## Danio rerio cnbpa CCHC-type zinc finger, nucleic acid binding protein a isoform X1

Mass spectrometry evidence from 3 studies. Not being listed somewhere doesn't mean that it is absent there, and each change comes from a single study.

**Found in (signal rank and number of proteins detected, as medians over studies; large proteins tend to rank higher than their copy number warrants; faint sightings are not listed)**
  larval trunk | #920 of 5700 (1 study)
  embryo | #810 of 3800 (1 study)
  PAC2 cells | #3000 of 6400 (1 study)

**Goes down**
  zebrafish PAC2 embryonic cell line cultured cells; day 28 (late stationary phase) vs day 4 (early exponential phase): 2.2-fold (n=3)